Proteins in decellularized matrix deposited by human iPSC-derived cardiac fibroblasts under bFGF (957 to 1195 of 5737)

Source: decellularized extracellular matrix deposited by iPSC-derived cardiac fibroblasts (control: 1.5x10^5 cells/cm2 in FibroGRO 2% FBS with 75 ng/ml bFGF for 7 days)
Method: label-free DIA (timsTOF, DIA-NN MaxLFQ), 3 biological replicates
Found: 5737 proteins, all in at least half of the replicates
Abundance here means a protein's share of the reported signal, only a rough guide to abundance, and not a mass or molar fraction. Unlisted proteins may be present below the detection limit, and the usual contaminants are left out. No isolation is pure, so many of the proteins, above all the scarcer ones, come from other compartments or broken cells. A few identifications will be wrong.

COPE (Coatomer subunit epsilon) [O14579]: 0.015%, known location: cytoplasm and Golgi; PSMD6 (26S proteasome non-ATPase regulatory subunit 6) [Q15008]: 0.015%; UBAP2L (Ubiquitin-associated protein 2-like) [Q14157]: 0.015%, known location: nucleus and chromosome; PICALM (Phosphatidylinositol-binding clathrin assembly protein) [Q13492]: 0.015%, known location: cell membrane and membrane; LOXL3 (Lysyl oxidase homolog 3) [P58215]: 0.015%, known location: secreted and extracellular space; EZR (Ezrin) [P15311]: 0.015%, known location: apical cell membrane and cell projection; SDCBP (Syntenin-1) [O00560]: 0.015%, known location: cell junction and focal adhesion; EIF3B (Eukaryotic translation initiation factor 3 subunit B) [P55884]: 0.015%, known location: cytoplasm and stress granule; NQO1 (NAD(P)H dehydrogenase [quinone] 1) [P15559]: 0.014%, known location: cytoplasm and cytosol; MARCKS (Myristoylated alanine-rich C-kinase substrate) [P29966]: 0.014%, known location: cell membrane and cytoplasm; CSPG4 (Chondroitin sulfate proteoglycan 4) [Q6UVK1]: 0.014%, known location: cell membrane and apical cell membrane; ABCE1 (ATP-binding cassette sub-family E member 1) [P61221]: 0.014%, known location: cytoplasm and mitochondrion; SRM (Spermidine synthase) [P19623]: 0.014%; IGFBP3 (Insulin-like growth factor-binding protein 3) [P17936]: 0.014%, known location: secreted and nucleus; KPNA3 (Importin subunit alpha-4) [O00505]: 0.014%, known location: cytoplasm and nucleus; DST (Dystonin) [Q03001]: 0.014%, known location: cytoplasm and cytoskeleton; EIF3M (Eukaryotic translation initiation factor 3 subunit M) [Q7L2H7]: 0.014%, known location: cytoplasm; BUD31 (Protein BUD31 homolog) [P41223]: 0.014%, known location: nucleus.
PPIL1 (Peptidyl-prolyl cis-trans isomerase-like 1) [Q9Y3C6]: 0.014%, known location: nucleus; SRPRA (Signal recognition particle receptor subunit alpha) [P08240]: 0.014%, known location: endoplasmic reticulum; WDR12 (Ribosome biogenesis protein WDR12) [Q9GZL7]: 0.014%, known location: nucleus and nucleolus; PLS3 (Plastin-3) [P13797]: 0.014%, known location: cytoplasm; EMG1 (Ribosomal RNA small subunit methyltransferase NEP1) [Q92979]: 0.014%, known location: nucleus and nucleolus; SIPA1L3 (Signal-induced proliferation-associated 1-like protein 3) [O60292]: 0.014%, known location: apical cell membrane; CAPN2 (Calpain-2 catalytic subunit) [P17655]: 0.014%, known location: cytoplasm and cell membrane; HCFC1 (Host cell factor 1) [P51610]: 0.014%, known location: cytoplasm and nucleus; CTNNA1 (Catenin alpha-1) [P35221]: 0.014%, known location: cytoplasm and cytoskeleton; COPG1 (Coatomer subunit gamma-1) [Q9Y678]: 0.014%, known location: cytoplasm and Golgi; BLMH (Bleomycin hydrolase) [Q13867]: 0.014%, known location: cytoplasm and cytoplasmic granule; EEA1 (Early endosome antigen 1) [Q15075]: 0.014%, known location: cytoplasm and early endosome membrane; HNRNPH3 (Heterogeneous nuclear ribonucleoprotein H3) [P31942]: 0.014%, known location: nucleus; NDUFS7 (NADH dehydrogenase [ubiquinone] iron-sulfur protein 7, mitochondrial) [O75251]: 0.014%, known location: mitochondrion; LDHB (L-lactate dehydrogenase B chain) [P07195]: 0.014%, known location: cytoplasm and mitochondrion; SUDS3 (Sin3 histone deacetylase corepressor complex component SDS3) [Q9H7L9]: 0.014%, known location: nucleus; CAPRIN1 (Caprin-1) [Q14444]: 0.014%, known location: cytoplasm and cytoplasmic ribonucleoprotein granule; BCAP31 (B-cell receptor-associated protein 31) [P51572]: 0.014%, known location: endoplasmic reticulum.
PSMC4 (26S proteasome regulatory subunit 6B) [P43686]: 0.014%, known location: cytoplasm and nucleus; KGD4 (Alpha-ketoglutarate dehydrogenase component 4) [P82909]: 0.014%, known location: mitochondrion; MTA2 (Metastasis-associated protein MTA2) [O94776]: 0.014%, known location: nucleus; DCTN1 (Dynactin subunit 1) [Q14203]: 0.014%, known location: cytoplasm and cytoskeleton; FTH1 (Ferritin heavy chain) [P02794]: 0.014%, known location: cytoplasm and lysosome; RCC2 (Protein RCC2) [Q9P258]: 0.014%, known location: nucleus and nucleolus; GCN1 (Stalled ribosome sensor GCN1) [Q92616]: 0.014%, known location: cytoplasm; CNP (2',3'-cyclic-nucleotide 3'-phosphodiesterase) [P09543]: 0.014%, known location: membrane and melanosome; CTSB (Cathepsin B) [P07858]: 0.014%, known location: lysosome and melanosome; CYFIP1 (Cytoplasmic FMR1-interacting protein 1) [Q7L576]: 0.014%, known location: cytoplasm and perinuclear region; HNRNPUL2 (Heterogeneous nuclear ribonucleoprotein U-like protein 2) [Q1KMD3]: 0.014%, known location: nucleus; PDCD6IP (Programmed cell death 6-interacting protein) [Q8WUM4]: 0.014%, known location: cytoplasm and cytosol; PSME1 (Proteasome activator complex subunit 1) [Q06323]: 0.014%; EIF2A (Eukaryotic translation initiation factor 2A) [Q9BY44]: 0.014%; UACA (Uveal autoantigen with coiled-coil domains and ankyrin repeats) [Q9BZF9]: 0.014%, known location: nucleus and cytoplasm; ATP6V1C1 (V-type proton ATPase subunit C 1) [P21283]: 0.014%, known location: cytoplasmic vesicle and secretory vesicle; EXOSC8 (Exosome complex component RRP43) [Q96B26]: 0.014%, known location: cytoplasm and nucleus; NDUFB6 (NADH dehydrogenase [ubiquinone] 1 beta subcomplex subunit 6) [O95139]: 0.014%, known location: mitochondrion.
CPNE3 (Copine-3) [O75131]: 0.014%, known location: nucleus and cytoplasm; NOL7 (U3 small nucleolar RNA-associated protein NOL7) [Q9UMY1]: 0.014%, known location: nucleus and nucleolus; CAPN1 (Calpain-1 catalytic subunit) [P07384]: 0.014%, known location: cytoplasm and cell membrane; ARHGDIA (Rho GDP-dissociation inhibitor 1) [P52565]: 0.014%, known location: cytoplasm; MAP1LC3A (Microtubule-associated protein 1 light chain 3 alpha) [Q9H492]: 0.014%, known location: cytoplasmic vesicle and autophagosome membrane; PSMD8 (26S proteasome non-ATPase regulatory subunit 8) [P48556]: 0.014%; DDB1 (DNA damage-binding protein 1) [Q16531]: 0.014%, known location: cytoplasm and nucleus; RPS19BP1 (Active regulator of SIRT1) [Q86WX3]: 0.014%, known location: nucleus and nucleolus; GNL3 (Guanine nucleotide-binding protein-like 3) [Q9BVP2]: 0.014%, known location: nucleus and nucleolus; RDH11 (Retinol dehydrogenase 11) [Q8TC12]: 0.014%, known location: endoplasmic reticulum; ARHGAP31 (Rho GTPase-activating protein 31) [Q2M1Z3]: 0.014%, known location: cell projection and lamellipodium; GSTO1 (Glutathione S-transferase omega-1) [P78417]: 0.014%, known location: cytoplasm and cytosol; PSMD3 (26S proteasome non-ATPase regulatory subunit 3) [O43242]: 0.014%; ACOT9 (Acyl-coenzyme A thioesterase 9, mitochondrial) [Q9Y305]: 0.014%, known location: mitochondrion; SMC3 (Structural maintenance of chromosomes protein 3) [Q9UQE7]: 0.014%, known location: nucleus and chromosome; GDF6 (Growth/differentiation factor 6) [Q6KF10]: 0.014%, known location: secreted; UBE2L3 (Ubiquitin-conjugating enzyme E2 L3) [P68036]: 0.013%, known location: nucleus and cytoplasm; GARS1 (Glycine--tRNA ligase) [P41250]: 0.013%, known location: cytoplasm and cell projection.
EXOSC9 (Exosome complex component RRP45) [Q06265]: 0.013%, known location: cytoplasm and nucleus; EIF5B (Eukaryotic translation initiation factor 5B) [O60841]: 0.013%, known location: cytoplasm; CCT6B (T-complex protein 1 subunit zeta-2) [Q92526]: 0.013%, known location: cytoplasm; BZW2 (eIF5-mimic protein 1) [Q9Y6E2]: 0.013%, known location: cytoplasm; PSMD12 (26S proteasome non-ATPase regulatory subunit 12) [O00232]: 0.013%; PLAT (Tissue-type plasminogen activator) [P00750]: 0.013%, known location: secreted and extracellular space; LRRFIP2 (Leucine-rich repeat flightless-interacting protein 2) [Q9Y608]: 0.013%; SMARCA4 (SWI/SNF-related matrix-associated actin-dependent regulator of chromatin subfamily A member 4) [P51532]: 0.013%, known location: nucleus; RAB2A/RAB2B (Ras-related protein Rab-2A) [P61019]: 0.013%, known location: endoplasmic reticulum and melanosome; YWHAG (14-3-3 protein gamma) [P61981]: 0.013%, known location: cytoplasm and cytosol; DDX50 (ATP-dependent RNA helicase DDX50) [Q9BQ39]: 0.013%, known location: nucleus and nucleolus; RAD21 (Double-strand-break repair protein rad21 homolog) [O60216]: 0.013%, known location: nucleus and chromosome; ARF3/ARF1 (ADP-ribosylation factor 3) [P61204]: 0.013%, known location: Golgi and cytoplasm; NSDHL (Sterol-4-alpha-carboxylate 3-dehydrogenase, decarboxylating) [Q15738]: 0.013%, known location: endoplasmic reticulum and lipid droplet; PGAM5 (Serine/threonine-protein phosphatase PGAM5, mitochondrial) [Q96HS1]: 0.013%, known location: mitochondrion; SKP1 (S-phase kinase-associated protein 1) [P63208]: 0.013%; ORM2 (Alpha-1-acid glycoprotein 2) [P19652]: 0.013%, known location: secreted; MTX2 (Metaxin-2) [O75431]: 0.013%, known location: mitochondrion.
NDUFB3 (NADH dehydrogenase [ubiquinone] 1 beta subcomplex subunit 3) [O43676]: 0.013%, known location: mitochondrion; EPB41L3 (Band 4.1-like protein 3) [Q9Y2J2]: 0.013%, known location: cytoplasm and cytoskeleton; SNAP23 (Synaptosomal-associated protein 23) [O00161]: 0.013%, known location: cell membrane and synapse; COL4A1 (Collagen alpha-1(IV) chain) [P02462]: 0.013%, known location: secreted and extracellular space; PARVA (Alpha-parvin) [Q9NVD7]: 0.013%, known location: cell junction and focal adhesion; MRPL4 (Large ribosomal subunit protein uL4m) [Q9BYD3]: 0.013%, known location: mitochondrion; CEP170 (Centrosomal protein of 170 kDa) [Q5SW79]: 0.013%, known location: cytoplasm and cytoskeleton; EGFL7 (Epidermal growth factor-like protein 7) [Q9UHF1]: 0.013%, known location: secreted and extracellular space; WDR3 (WD repeat-containing protein 3) [Q9UNX4]: 0.013%, known location: nucleus and nucleolus; TMEM165 (Putative divalent cation/proton antiporter TMEM165) [Q9HC07]: 0.013%, known location: Golgi; FDFT1 (Squalene synthase) [P37268]: 0.013%, known location: endoplasmic reticulum; GALK1 (Galactokinase) [P51570]: 0.013%; PSMD1 (26S proteasome non-ATPase regulatory subunit 1) [Q99460]: 0.013%; YWHAB (14-3-3 protein beta/alpha) [P31946]: 0.013%, known location: cytoplasm and melanosome; NSA2 (Ribosome biogenesis protein NSA2 homolog) [O95478]: 0.013%, known location: nucleus and nucleolus; SLC25A12 (Electrogenic aspartate/glutamate antiporter SLC25A12, mitochondrial) [O75746]: 0.013%, known location: mitochondrion; NUP160 (Nuclear pore complex protein Nup160) [Q12769]: 0.013%, known location: nucleus and nuclear pore complex; TMEM167A (Protein kish-A) [Q8TBQ9]: 0.013%, known location: Golgi.
PYM1 (Partner of Y14 and mago) [Q9BRP8]: 0.013%, known location: cytoplasm and nucleus; MTHFD2 (Bifunctional methylenetetrahydrofolate dehydrogenase/cyclohydrolase, mitochondrial) [P13995]: 0.013%, known location: mitochondrion; TMED7 (Transmembrane emp24 domain-containing protein 7) [Q9Y3B3]: 0.013%, known location: endoplasmic reticulum and Golgi; NOP14 (Nucleolar protein 14) [P78316]: 0.013%, known location: nucleus and nucleolus; MVB12A (Multivesicular body subunit 12A) [Q96EY5]: 0.013%, known location: cytoplasm and nucleus; CBX5 (Chromobox protein homolog 5) [P45973]: 0.013%, known location: nucleus and chromosome; ABCF1 (ATP-binding cassette sub-family F member 1) [Q8NE71]: 0.013%, known location: cytoplasm and nucleus; RHOT2 (Mitochondrial Rho GTPase 2) [Q8IXI1]: 0.013%, known location: mitochondrion; GNAS (Guanine nucleotide-binding protein G(s) subunit alpha isoforms XLas) [Q5JWF2]: 0.012%, known location: cell membrane and apical cell membrane; TP53I3 (Quinone oxidoreductase PIG3) [Q53FA7]: 0.012%; VCP (Transitional endoplasmic reticulum ATPase) [P55072]: 0.012%, known location: cytoplasm and cytosol; PRKAR2A (cAMP-dependent protein kinase type II-alpha regulatory subunit) [P13861]: 0.012%, known location: cytoplasm and cell membrane; SRSF9 (Serine/arginine-rich splicing factor 9) [Q13242]: 0.012%, known location: nucleus; RRP7A (Ribosomal RNA-processing protein 7 homolog A) [Q9Y3A4]: 0.012%, known location: nucleus and nucleolus; FAF2 (FAS-associated factor 2) [Q96CS3]: 0.012%, known location: cytoplasm and lipid droplet; TRIP12 (E3 ubiquitin-protein ligase TRIP12) [Q14669]: 0.012%, known location: nucleus and nucleoplasm; RAB15 (Ras-related protein Rab-15) [P59190]: 0.012%, known location: cell membrane; CISD2 (CDGSH iron-sulfur domain-containing protein 2) [Q8N5K1]: 0.012%, known location: endoplasmic reticulum and mitochondrion.
PTPN1 (Tyrosine-protein phosphatase non-receptor type 1) [P18031]: 0.012%, known location: endoplasmic reticulum; ARL8A/ARL8B (ADP-ribosylation factor-like protein 8A) [Q96BM9]: 0.012%, known location: late endosome membrane and lysosome; CEBPZ (CCAAT/enhancer-binding protein zeta) [Q03701]: 0.012%, known location: nucleus; AAAS (Aladin) [Q9NRG9]: 0.012%, known location: nucleus and nuclear pore complex; HSP90AA1 (Heat shock protein HSP 90-alpha) [P07900]: 0.012%, known location: nucleus and cytoplasm; DCN (Decorin) [P07585]: 0.012%, known location: secreted and extracellular space; H1-0 (Histone H1.0) [P07305]: 0.012%, known location: nucleus and chromosome; VCL (Vinculin) [P18206]: 0.012%, known location: cell membrane and cell junction; TRIM25 (E3 ubiquitin/ISG15 ligase TRIM25) [Q14258]: 0.012%, known location: cytoplasm and stress granule; SEMA7A (Semaphorin-7A) [O75326]: 0.012%, known location: cell membrane; UTP14A (U3 small nucleolar RNA-associated protein 14 homolog A) [Q9BVJ6]: 0.012%, known location: nucleus and nucleolus; YBX3/YBX1 (Y-box-binding protein 3) [P16989]: 0.012%, known location: cytoplasm and nucleus; FAM98B (Protein FAM98B) [Q52LJ0]: 0.012%, known location: nucleus and cytoplasm; RAD23B (UV excision repair protein RAD23 homolog B) [P54727]: 0.012%, known location: nucleus and cytoplasm; SMARCA2/SMARCA4 (SWI/SNF-related matrix-associated actin-dependent regulator of chromatin subfamily A member 2) [P51531]: 0.012%, known location: nucleus; ARPC1A (Actin-related protein 2/3 complex subunit 1A) [Q92747]: 0.012%, known location: cytoplasm and cytoskeleton; DNAJA2 (DnaJ homolog subfamily A member 2) [O60884]: 0.012%, known location: membrane; ICAM1 (Intercellular adhesion molecule 1) [P05362]: 0.012%, known location: membrane.
SLC25A13 (Electrogenic aspartate/glutamate antiporter SLC25A13, mitochondrial) [Q9UJS0]: 0.012%, known location: mitochondrion; GFPT1 (Glutamine--fructose-6-phosphate aminotransferase [isomerizing] 1) [Q06210]: 0.012%; NIPSNAP1 (Protein NipSnap homolog 1) [Q9BPW8]: 0.012%, known location: mitochondrion; ZNF638 (Zinc finger protein 638) [Q14966]: 0.012%, known location: nucleus; UBR4 (E3 ubiquitin-protein ligase UBR4) [Q5T4S7]: 0.012%, known location: cytoplasm and cytoskeleton; SF3B4 (Splicing factor 3B subunit 4) [Q15427]: 0.012%, known location: nucleus; PLOD3 (Multifunctional procollagen lysine hydroxylase and glycosyltransferase LH3) [O60568]: 0.012%, known location: rough endoplasmic reticulum and endoplasmic reticulum; CAND1 (Cullin-associated NEDD8-dissociated protein 1) [Q86VP6]: 0.012%, known location: cytoplasm and nucleus; EXOSC6 (Exosome complex component MTR3) [Q5RKV6]: 0.012%, known location: cytoplasm and nucleus; EIF4H (Eukaryotic translation initiation factor 4H) [Q15056]: 0.012%, known location: cytoplasm and perinuclear region; TNKS1BP1 (182 kDa tankyrase-1-binding protein) [Q9C0C2]: 0.012%, known location: nucleus and cytoplasm; MAP1A (Microtubule-associated protein 1A) [P78559]: 0.012%, known location: cytoplasm and cytoskeleton; ZNF512 (Zinc finger protein 512) [Q96ME7]: 0.012%, known location: nucleus; MLEC (Malectin) [Q14165]: 0.012%, known location: endoplasmic reticulum; NDUFAB1 (Acyl carrier protein, mitochondrial) [O14561]: 0.012%, known location: mitochondrion; PRPF40A (Pre-mRNA-processing factor 40 homolog A) [O75400]: 0.012%, known location: nucleus; SPECC1L (Cytospin-A) [Q69YQ0]: 0.012%, known location: cytoplasm and cytoskeleton; CDC5L (Cell division cycle 5-like protein) [Q99459]: 0.012%, known location: nucleus and cytoplasm.
NOC2L (Nucleolar complex protein 2 homolog) [Q9Y3T9]: 0.012%, known location: nucleus and nucleoplasm; PDGFC (Platelet-derived growth factor C) [Q9NRA1]: 0.012%, known location: cytoplasm and cytosol; EIF1B/EIF1 (Eukaryotic translation initiation factor 1b) [O60739]: 0.012%; RALA (Ras-related protein Ral-A) [P11233]: 0.012%, known location: cell membrane and cleavage furrow; BASP1 (Brain acid soluble protein 1) [P80723]: 0.012%, known location: cell membrane and cell projection; BYSL (Bystin) [Q13895]: 0.012%, known location: cytoplasm and nucleus; MSMO1 (Methylsterol monooxygenase 1) [Q15800]: 0.012%, known location: endoplasmic reticulum; MCM7 (DNA replication licensing factor MCM7) [P33993]: 0.012%, known location: nucleus and chromosome; LYAR (Cell growth-regulating nucleolar protein) [Q9NX58]: 0.012%, known location: nucleus and nucleolus; QPCTL (Glutaminyl-peptide cyclotransferase-like protein) [Q9NXS2]: 0.012%, known location: Golgi; ERCC2 (General transcription and DNA repair factor IIH helicase subunit XPD) [P18074]: 0.012%, known location: nucleus and cytoplasm; NDUFA10 (NADH dehydrogenase [ubiquinone] 1 alpha subcomplex subunit 10, mitochondrial) [O95299]: 0.012%, known location: mitochondrion; TASOR2 (Protein TASOR 2) [Q5VWN6]: 0.012%; NOL10 (Nucleolar protein 10) [Q9BSC4]: 0.012%, known location: nucleus and nucleolus; UQCRC2 (Cytochrome b-c1 complex subunit 2, mitochondrial) [P22695]: 0.012%, known location: mitochondrion; STRBP (Spermatid perinuclear RNA-binding protein) [Q96SI9]: 0.012%, known location: cytoplasm; VAT1 (Synaptic vesicle membrane protein VAT-1 homolog) [Q99536]: 0.012%, known location: cytoplasm and mitochondrion; FARSB (Phenylalanine--tRNA ligase beta subunit) [Q9NSD9]: 0.012%, known location: cytoplasm.
DNAJC13 (DnaJ homolog subfamily C member 13) [O75165]: 0.012%, known location: early endosome and early endosome membrane; PRDX3 (Thioredoxin-dependent peroxide reductase, mitochondrial) [P30048]: 0.012%, known location: mitochondrion and cytoplasm; DNAJA3 (DnaJ homolog subfamily A member 3, mitochondrial) [Q96EY1]: 0.012%, known location: mitochondrion and cytoplasm; VWA1 (von Willebrand factor A domain-containing protein 1) [Q6PCB0]: 0.012%, known location: secreted and extracellular space; CAPG (Macrophage-capping protein) [P40121]: 0.012%, known location: nucleus and cytoplasm; CNBP (CCHC-type zinc finger nucleic acid binding protein) [P62633]: 0.011%, known location: nucleus and cytoplasm; MTHFD1L (Monofunctional C1-tetrahydrofolate synthase, mitochondrial) [Q6UB35]: 0.011%, known location: mitochondrion; HDGFL3 (Hepatoma-derived growth factor-related protein 3) [Q9Y3E1]: 0.011%, known location: nucleus; INF2 (Inverted formin-2) [Q27J81]: 0.011%, known location: cytoplasm and perinuclear region; CALHM5 (Calcium homeostasis modulator protein 5) [Q8N5C1]: 0.011%, known location: membrane; DDX52 (Probable ATP-dependent RNA helicase DDX52) [Q9Y2R4]: 0.011%, known location: nucleus and nucleolus; SNRPD1 (Small nuclear ribonucleoprotein Sm D1) [P62314]: 0.011%, known location: cytoplasm and cytosol; ARHGAP17 (Rho GTPase-activating protein 17) [Q68EM7]: 0.011%, known location: membrane and cytoplasm; NAT10 (RNA cytidine acetyltransferase) [Q9H0A0]: 0.011%, known location: nucleus and nucleolus; SEMA3A (Semaphorin-3A) [Q14563]: 0.011%, known location: secreted; MYO18A (Unconventional myosin-XVIIIa) [Q92614]: 0.011%, known location: Golgi and cytoplasm; PSMA7 (Proteasome subunit alpha type-7) [O14818]: 0.011%, known location: cytoplasm and nucleus; RHOA (Transforming protein RhoA) [P61586]: 0.011%, known location: cell membrane and cytoplasm.
MRTO4 (mRNA turnover protein 4 homolog) [Q9UKD2]: 0.011%, known location: nucleus and nucleolus; DYNLL1/DYNLL2 (Dynein light chain 1, cytoplasmic) [P63167]: 0.011%, known location: cytoplasm and cytoskeleton; NOL11 (Nucleolar protein 11) [Q9H8H0]: 0.011%, known location: nucleus and nucleolus; LSM12 (Protein LSM12) [Q3MHD2]: 0.011%, known location: cytoplasm; PIGS (GPI-anchor transamidase component PIGS) [Q96S52]: 0.011%, known location: endoplasmic reticulum; NACA (Nascent polypeptide-associated complex subunit alpha, muscle-specific form) [E9PAV3]: 0.011%, known location: cytoplasm and nucleus; PPFIBP1 (Liprin-beta-1) [Q86W92]: 0.011%, known location: cytoplasm and cell cortex; DHCR7 (7-dehydrocholesterol reductase) [Q9UBM7]: 0.011%, known location: endoplasmic reticulum; MYLK (Myosin light chain kinase, smooth muscle) [Q15746]: 0.011%, known location: cytoplasm and cell projection; ECHDC1 (Ethylmalonyl-CoA decarboxylase) [Q9NTX5]: 0.011%, known location: cytoplasm and cytosol; CHD4 (Chromodomain-helicase-DNA-binding protein 4) [Q14839]: 0.011%, known location: nucleus and cytoplasm; DNM3 (Dynamin-3) [Q9UQ16]: 0.011%, seen in 2 of 3, known location: cytoplasm and cytoskeleton; GLRX (Glutaredoxin-1) [P35754]: 0.011%, known location: cytoplasm; BMP1 (Bone morphogenetic protein 1) [P13497]: 0.011%, known location: Golgi and secreted; SPCS3 (Signal peptidase complex subunit 3) [P61009]: 0.011%, known location: endoplasmic reticulum; DMD (Dystrophin) [P11532]: 0.011%, known location: cell membrane and sarcolemma; BCAS2 (Pre-mRNA-splicing factor SPF27) [O75934]: 0.011%, known location: nucleus and nucleolus; CAPZA2 (F-actin-capping protein subunit alpha-2) [P47755]: 0.011%.
PELP1 (Proline-, glutamic acid- and leucine-rich protein 1) [Q8IZL8]: 0.011%, known location: nucleus and nucleolus; SMPD4 (Sphingomyelin phosphodiesterase 4) [Q9NXE4]: 0.011%, known location: endoplasmic reticulum and Golgi; CSRP2 (Cysteine and glycine-rich protein 2) [Q16527]: 0.011%, known location: nucleus; MOV10 (Helicase MOV-10) [Q9HCE1]: 0.011%, known location: cytoplasm and p-body; CCDC47 (PAT complex subunit CCDC47) [Q96A33]: 0.011%, known location: endoplasmic reticulum and rough endoplasmic reticulum membrane; DNMT1 (DNA (cytosine-5)-methyltransferase 1) [P26358]: 0.011%, known location: nucleus; CSTB (Cystatin-B) [P04080]: 0.011%, known location: cytoplasm and nucleus; SARNP (SAP domain-containing ribonucleoprotein) [P82979]: 0.011%, known location: nucleus; CLEC3B (Tetranectin) [P05452]: 0.011%, known location: secreted; CLTA (Clathrin light chain A) [P09496]: 0.011%, known location: cytoplasmic vesicle membrane and membrane; DECR2 (Peroxisomal 2,4-dienoyl-CoA reductase [(3E)-enoyl-CoA-producing]) [Q9NUI1]: 0.011%, known location: peroxisome; FERMT2 (Fermitin family homolog 2) [Q96AC1]: 0.011%, known location: cytoplasm and cell cortex; DDX47 (Probable ATP-dependent RNA helicase DDX47) [Q9H0S4]: 0.011%, known location: nucleus and nucleolus; MECP2 (Methyl-CpG-binding protein 2) [P51608]: 0.011%, known location: nucleus; LMAN1 (Protein ERGIC-53) [P49257]: 0.011%, known location: endoplasmic reticulum and Golgi; PFKM (ATP-dependent 6-phosphofructokinase, muscle type) [P08237]: 0.011%, known location: cytoplasm; DNAJB1 (DnaJ homolog subfamily B member 1) [P25685]: 0.011%, known location: cytoplasm and nucleus; SMARCE1 (SWI/SNF-related matrix-associated actin-dependent regulator of chromatin subfamily E member 1) [Q969G3]: 0.011%, known location: nucleus.
NSF (Vesicle-fusing ATPase) [P46459]: 0.011%, known location: cytoplasm; TSG101 (Tumor susceptibility gene 101 protein) [Q99816]: 0.011%, known location: cytoplasm and early endosome membrane; DAZAP1 (DAZ-associated protein 1) [Q96EP5]: 0.011%, known location: cytoplasm and nucleus; LRP1 (Prolow-density lipoprotein receptor-related protein 1) [Q07954]: 0.011%, known location: cell membrane and membrane; PABPN1 (Polyadenylate-binding protein 2) [Q86U42]: 0.011%, known location: nucleus and cytoplasm.